## TCDM_04570 – Serine/threonine-protein phosphatase, Trypanosoma cruzi

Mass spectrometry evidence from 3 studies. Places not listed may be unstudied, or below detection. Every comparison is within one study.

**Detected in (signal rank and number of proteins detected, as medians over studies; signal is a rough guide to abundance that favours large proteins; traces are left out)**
cultured cells | rank 800 of 3200 (3 studies, 430 to 1200)
cultured cells (Trypanosoma cruzi with Rattus norvegicus) | rank 870 of 3100 (1 study)
cultured cells | rank 1100 of 1900 (1 study)

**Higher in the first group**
amastigotes vs epimastigotes [Trypanosoma cruzi Sylvio X10 amastigotes purified from infected H9-C2 cardiomyocyte cultures vs Trypanosoma cruzi Sylvio X10 epimastigotes from axenic culture]: 1.6x (n=4)